# Arabidopsis thaliana SCAMP4 Secretory carrier-associated membrane protein 4 [Q9C6X2]

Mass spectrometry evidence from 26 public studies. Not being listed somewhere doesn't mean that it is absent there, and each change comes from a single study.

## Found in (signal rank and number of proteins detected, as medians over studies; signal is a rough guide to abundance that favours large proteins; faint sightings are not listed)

cultured cells	no. 1700 of 5100 (2 studies, 880 to 2500)
seedling	no. 2600 of 5200 (8 studies, middle half 1600 to 3400)
cell suspension culture	no. 2600 of 4800 (1 study)
leaf	no. 2500 of 3800 (2 studies, 2200 to 2900)
shoot	no. 2600 of 4100 (2 studies, 2600 to 2700)
whole plant	no. 3400 of 6500 (3 studies, 2500 to 6500)
root	no. 3400 of 6200 (4 studies, 2600 to 4200)
seed	no. 4500 of 7800 (1 study)

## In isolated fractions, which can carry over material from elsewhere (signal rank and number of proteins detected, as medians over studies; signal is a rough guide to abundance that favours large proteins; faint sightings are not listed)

cultured cells, clathrin-coated vesicles	no. 200 of 3400 (1 study)
root, plasma membrane	no. 520 of 4800 (1 study)
seed, monosomes	no. 610 of 6300 (1 study)
seed, polysomes	no. 1100 of 5300 (1 study)

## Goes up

96 h white light vs 0 h (etiolated) — whole seedlings of Arabidopsis thaliana Col-0 grown 3 days in the dark — 2.1x (n=3)

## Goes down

imbibed (48 h) vs after-ripened seeds, monosomal fraction — seeds of Arabidopsis thaliana accession Cvi-0 — 1.7x (n=3)

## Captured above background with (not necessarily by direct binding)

TurboID-YFP-LTI6b pull-down vs no-bait background control, in Col-0 — streptavidin pull-downs from 5-day-old Arabidopsis thaliana whole seedlings — quantified only in Col-0 LTI6b bait (n=3)
TurboID-YFP-LTI6b pull-down vs untagged Col-0 background — streptavidin pull-downs from biotin-treated Col-0 seedlings expressing TurboID-YFP-LTI6b vs streptavidin pull-downs from biotin-treated Col-0 seedlings without TurboID construct — quantified only in LTI6b in Col-0 (n=3)
TurboID-YFP-LTI6b pull-down vs untagged rhm1-1 background — streptavidin pull-downs from biotin-treated rhm1-1 mutant seedlings expressing TurboID-YFP-LTI6b vs streptavidin pull-downs from biotin-treated rhm1-1 mutant seedlings without TurboID construct — quantified only in LTI6b in rhm1-1 (n=3)
TurboID-ROP6 pull-down vs TurboID-YFP alone, both mock-treated — streptavidin pull-downs from 7-day-old Arabidopsis thaliana seedlings expressing TurboID-Venus-ROP6 vs streptavidin pull-downs from 7-day-old Arabidopsis thaliana seedlings expressing TurboID-YFP — quantified only in ROP6 mock (n=3)
TurboID-ROP6 pull-down vs TurboID-YFP alone, both IAA-treated — streptavidin pull-downs from 7-day-old Arabidopsis thaliana seedlings expressing TurboID-Venus-ROP6 vs streptavidin pull-downs from 7-day-old Arabidopsis thaliana seedlings expressing TurboID-YFP — quantified only in ROP6 IAA (n=3)
NRL5-miniTurbo pull-down vs promoter-only YFP-miniTurbo, both on control plates — miniTurbo proximity-labelling pull-downs from Arabidopsis thaliana seedlings — 2.7x (n=6)
NRL5-miniTurbo pull-down vs promoter-only YFP-miniTurbo, both under low water potential — miniTurbo proximity-labelling pull-downs from Arabidopsis thaliana seedlings — 3.1x (n=4)
NRL5 P335L-miniTurbo pull-down vs promoter-only YFP-miniTurbo, both on control plates — miniTurbo proximity-labelling pull-downs from Arabidopsis thaliana seedlings — 2.6x (n=6)